Type II versus type I muscle fibers in untrained women (Homo sapiens)

Single fibers were dissected from skeletal muscle biopsies taken from women before eight weeks of resistance training. Each fiber was typed by its myosin heavy chain isoform, and fibers of one type were pooled per participant. Type II fibers are fast-contracting and more glycolytic, whereas type I fibers are slow, fatigue-resistant and rich in mitochondria.

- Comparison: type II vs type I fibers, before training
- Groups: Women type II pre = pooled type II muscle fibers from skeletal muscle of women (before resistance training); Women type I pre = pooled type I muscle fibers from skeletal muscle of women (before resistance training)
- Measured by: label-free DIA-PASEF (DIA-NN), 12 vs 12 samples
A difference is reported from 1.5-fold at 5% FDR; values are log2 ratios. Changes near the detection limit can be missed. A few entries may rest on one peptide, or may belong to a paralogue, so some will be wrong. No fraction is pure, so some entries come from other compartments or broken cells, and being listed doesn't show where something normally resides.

Of 2869 proteins tested, 121 were higher and 129 lower in “Women type II pre” than in “Women type I pre”.

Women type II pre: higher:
gene_name	accession	log2_ratio	replicates_agreeing
MYH1	P12882	+5.4	12/12
MYH2	Q9UKX2	+5.4	12/12
MYBPC2	Q14324	+5.1	12/12
TNNC2	P02585	+5.0	12/12
TNNI2	P48788	+4.7	12/12
TNNT3	P45378	+4.6	12/12
MYL11	Q96A32	+4.1	12/12
MYH4	Q9Y623	+3.5	12/12
ATP2A1	O14983	+2.9	12/12
ACTN3	Q08043	+2.5	11/12
GBF1	Q92538	+2.2	6/6
DMTN	Q08495	+2.0	5/6
INTU	Q9ULD6	+1.7	8/8
IGFN1	Q86VF2	+1.7	6/6
GTPBP3	Q969Y2	+1.7	3/3
NUP62	P37198	+1.7	11/11
LDHA	P00338	+1.6	12/12
MYL4	P12829	+1.5	10/11
TRIM21	P19474	+1.4	2/2
MYL1	P05976	+1.4	12/12
MYBPH	Q13203	+1.4	10/12
TAPT1	Q6NXT6	+1.3	3/3
HDHD3	Q9BSH5	+1.3	3/3
AK1	P00568	+1.3	12/12
MMGT1	Q8N4V1	+1.3	2/2
GLRX	P35754	+1.2	12/12
PDLIM7	Q9NR12	+1.2	12/12
THOC3	Q96J01	+1.1	3/3
ENO3	P13929	+1.1	12/12
MIA3	Q5JRA6	+1.1	7/7
S100A13	Q99584	+1.1	12/12
PFKM	P08237	+1.1	12/12
ENAH	Q8N8S7	+1.1	7/7
XIRP2	A4UGR9	+1.1	11/12
ATP2B2	Q01814	+1.1	3/3
PPP1R14C	Q8TAE6	+1.1	7/7
GPD2	P43304	+1.0	12/12
SYNGR1	O43759	+1.0	5/5
UNC45B	Q8IWX7	+1.0	12/12
PPP1R3D	O95685	+1.0	5/5
CCDC25	Q86WR0	+1.0	8/8
PHKG1	Q16816	+1.0	12/12
LAMP1	P11279	+1.0	4/4
H3-3A	P84243	+1.0	9/11
PGK1	P00558	+1.0	12/12
SRGAP3	O43295	+1.0	9/10
NFS1	Q9Y697	+1.0	11/11
BPGM	P07738	+1.0	11/12
RPS6KA5	O75582	+1.0	11/12
PPP3CB	P16298	+1.0	12/12
SYNRG	Q9UMZ2	+1.0	9/12
ALDOC	P09972	+1.0	10/10
CD38	P28907	+1.0	12/12
DDAH1	O94760	+0.9	12/12
PHKA1	P46020	+0.9	12/12
CDKN1B	P46527	+0.9	10/11
PYGM	P11217	+0.9	12/12
APIP	Q96GX9	+0.9	11/11
THOC2	Q8NI27	+0.9	12/12
PGK2	P07205	+0.9	11/11
CPSF6	Q16630	+0.9	6/7
ALDH1L1	O75891	+0.9	12/12
DEPTOR	Q8TB45	+0.9	12/12
TMT1A	Q9H8H3	+0.9	12/12
CNST	Q6PJW8	+0.9	11/11
JPH1	Q9HDC5	+0.8	12/12
PHKB	Q93100	+0.8	11/12
SLC16A3	O15427	+0.8	11/12
GPD1	P21695	+0.8	12/12
SEPHS2	Q99611	+0.8	12/12
AP1B1	Q10567	+0.8	11/11
NIBAN1	Q9BZQ8	+0.8	7/8
ENO2	P09104	+0.8	11/12
SEC13	P55735	+0.8	10/10
TRDN	Q13061	+0.8	11/12
ENPP4	Q9Y6X5	+0.8	5/6
CMBL	Q96DG6	+0.7	12/12
ART3	Q13508	+0.7	12/12
RAPH1	Q70E73	+0.7	9/12
LRRFIP2	Q9Y608	+0.7	10/10
SUB1	P53999	+0.7	10/10
TSTD1	Q8NFU3	+0.7	8/8
PACSIN3	Q9UKS6	+0.7	12/12
OAT	P04181	+0.7	6/6
GMPPB	Q9Y5P6	+0.7	11/12
FRMD8	Q9BZ67	+0.7	12/12
MUSTN1	Q8IVN3	+0.7	10/12
TIGAR	Q9NQ88	+0.7	10/10
CASQ1	P31415	+0.7	12/12
GMPR	P36959	+0.7	11/11
PPT1	P50897	+0.7	9/10
PKM	P14618	+0.7	12/12
ALDH1B1	P30837	+0.7	11/12
PYGB	P11216	+0.7	11/12
SNTB1	Q13884	+0.7	12/12
MLEC	Q14165	+0.7	11/11
PAIP1	Q9H074	+0.7	5/6
POLR2B	P30876	+0.7	4/4
KIAA1191	Q96A73	+0.7	7/8
TPM1	P09493	+0.6	12/12
TBCC	Q15814	+0.6	11/12
CA8	P35219	+0.6	10/12
PFKFB1	P16118	+0.6	12/12
MT-ND1	P03886	+0.6	9/10
ALDOA	P04075	+0.6	12/12
LMNB1	P20700	+0.6	7/9
PFKL	P17858	+0.6	11/12
OSBPL6	Q9BZF3	+0.6	9/11
CACNB1	Q02641	+0.6	12/12
GAPDH	P04406	+0.6	11/12
PGAM2	P15259	+0.6	12/12
TMEM182	Q6ZP80	+0.6	6/6
HACD1	B0YJ81	+0.6	10/12
SMTNL2	Q2TAL5	+0.6	12/12

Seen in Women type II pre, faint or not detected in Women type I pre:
gene_name	protein_id	replicates_detected
USP48	Q86UV5	12/12
MICAL3	Q7RTP6	10/12
SLC22A25	Q6T423	12/12
NISCH	Q9Y2I1	12/12
RBM19	Q9Y4C8	12/12
ACBD3	Q9H3P7	11/12
ZNFX1	Q9P2E3	11/12

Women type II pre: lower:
symbol	accession	log2_ratio	replicates_agreeing
TNNI1	P19237	-5.2	12/12
TNNT1	P13805	-5.2	12/12
TNNC1	P63316	-4.4	12/12
MYL3	P08590	-4.4	12/12
MYOZ2	Q9NPC6	-4.3	12/12
ATP2A2	P16615	-4.3	12/12
TPM3	P06753	-4.2	12/12
MYH6	P13533	-4.0	9/9
MYH7	P12883	-3.9	12/12
MYL6B	P14649	-3.7	12/12
MYL2	P10916	-3.6	12/12
CRYM	Q14894	-3.4	3/3
PDLIM1	O00151	-3.3	12/12
MACF1	Q9UPN3	-2.9	2/2
NDUFAF2	Q8N183	-2.7	10/10
NTAQ1	Q96HA8	-2.4	4/4
CHD2	O14647	-2.3	8/10
DPYSL3	Q14195	-2.3	12/12
LDHB	P07195	-2.2	12/12
DPYSL4	O14531	-2.1	3/3
KTI12	Q96EK9	-2.0	11/11
IDI2	Q9BXS1	-2.0	12/12
VPS28	Q9UK41	-1.8	2/2
CKB	P12277	-1.8	12/12
LDAF1	Q96B96	-1.7	8/8
PPP1R9B	Q96SB3	-1.6	2/2
CES2	O00748	-1.6	12/12
MT-ND3	P03897	-1.5	3/3
CASQ2	O14958	-1.4	12/12
CYB5R1	Q9UHQ9	-1.4	12/12
MYOM3	Q5VTT5	-1.4	12/12
MYH13	Q9UKX3	-1.4	12/12
ME2	P23368	-1.3	12/12
ASS1	P00966	-1.3	11/11
PTPN23	Q9H3S7	-1.3	8/8
PGM5	Q15124	-1.2	12/12
ATP1B4	Q9UN42	-1.2	8/8
COA1	Q9GZY4	-1.2	10/10
GIGYF2	Q6Y7W6	-1.2	9/12
ACOT1	Q86TX2	-1.2	8/9
HSPB6	O14558	-1.1	12/12
AKR1C3	P42330	-1.1	12/12
SUOX	P51687	-1.1	11/11
ACSS1	Q9NUB1	-1.1	11/11
GPT2	Q8TD30	-1.1	6/7
UQCC3	Q6UW78	-1.0	9/10
LRRC39	Q96DD0	-1.0	12/12
ABCB7	O75027	-1.0	7/8
ACAA2	P42765	-1.0	12/12
EML2	O95834	-1.0	11/11
ALDH1A1	P00352	-1.0	12/12
PUF60	Q9UHX1	-1.0	11/11
ETFB	P38117	-0.9	12/12
PLIN5	Q00G26	-0.9	11/11
IGKV2-28	A0A075B6P5	-0.9	6/6
LSS	P48449	-0.9	12/12
AKR1C2	P52895	-0.9	12/12
ECI2	O75521	-0.9	12/12
BST2	Q10589	-0.9	11/12
ETFA	P13804	-0.8	12/12
TST	Q16762	-0.8	12/12
ATP5IF1	Q9UII2	-0.8	9/9
MARCKS	P29966	-0.8	5/5
CHCHD7	Q9BUK0	-0.8	11/12
NEU3	Q9UQ49	-0.8	11/11
BDH1	Q02338	-0.8	12/12
BCKDHA	P12694	-0.8	10/12
MT-CO1	P00395	-0.8	9/12
CRAT	P43155	-0.8	12/12
HSDL2	Q6YN16	-0.8	11/12
ALDH4A1	P30038	-0.8	11/12
ECH1	Q13011	-0.7	12/12
DECR1	Q16698	-0.7	11/12
TMED1	Q13445	-0.7	7/9
ACADS	P16219	-0.7	12/12
ATP5MG	O75964	-0.7	12/12
DCXR	Q7Z4W1	-0.7	11/12
HNRNPA0	Q13151	-0.7	10/11
ACAT1	P24752	-0.7	12/12
CPT1B	Q92523	-0.7	11/12
VDAC3	Q9Y277	-0.7	12/12
UQCC2	Q9BRT2	-0.7	8/10
LARS2	Q15031	-0.7	8/8
SLC25A20	O43772	-0.7	10/12
MMAB	Q96EY8	-0.7	8/8
YWHAZ	P63104	-0.7	12/12
ACOT2	P49753	-0.7	12/12
TXN2	Q99757	-0.7	11/12
HADHA	P40939	-0.7	12/12
TMEM126A	Q9H061	-0.7	11/11
HSD17B8	Q92506	-0.7	12/12
UQCR10	Q9UDW1	-0.7	9/12
DDI2	Q5TDH0	-0.6	6/7
PPFIA4	O75335	-0.6	10/12
GORASP2	Q9H8Y8	-0.6	10/11
NDUFB7	P17568	-0.6	11/12
MTRF1L	Q9UGC7	-0.6	6/7
PDK2	Q15119	-0.6	11/12
COX20	Q5RI15	-0.6	10/11
GPD1L	Q8N335	-0.6	12/12
TOMM20	Q15388	-0.6	7/8
DNAJA4	Q8WW22	-0.6	12/12
SFXN1	Q9H9B4	-0.6	9/10
SIRT5	Q9NXA8	-0.6	11/12
MT-ATP6	P00846	-0.6	9/12
SUCLG1	P53597	-0.6	12/12
DMAC1	Q96GE9	-0.6	6/7
NDUFA6	P56556	-0.6	11/12
ABHD5	Q8WTS1	-0.6	9/10
SMTNL1	A8MU46	-0.6	12/12
SUCLG2	Q96I99	-0.6	12/12
ACO2	Q99798	-0.6	12/12
POFUT1	Q9H488	-0.6	10/11
PDLIM2	Q96JY6	-0.6	8/9
AUH	Q13825	-0.6	11/12
MRPS35	P82673	-0.6	9/11
COQ8A	Q8NI60	-0.6	12/12
MGST3	O14880	-0.6	9/12
MYOT	Q9UBF9	-0.6	12/12
PLGRKT	Q9HBL7	-0.6	10/12
TGM2	P21980	-0.6	12/12
MRPS7	Q9Y2R9	-0.6	8/9
MYO18B	Q8IUG5	-0.6	5/5
RAB9A	P51151	-0.6	8/9

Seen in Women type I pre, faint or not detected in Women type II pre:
gene	protein_id	replicates_detected
ARSB	P15848	10/12
EVI5L	Q96CN4	12/12
MAST4	O15021	10/12
MYLK3	Q32MK0	10/12
HOOK2	Q96ED9	10/12

Fast-fiber markers rise in type II pools, among them MYH1, MYH2, fast troponins, MYBPC2, ATP2A1 and ACTN3. Slow troponins, MYH7, MYL2, MYL3, ATP2A2 and TPM3 are higher in type I pools. Several lipid-handling and mitochondrial proteins, including PLIN5, ACOT1, MT-CO1 and NDUFB7, are modestly higher in type I fibers, fitting their oxidative profile.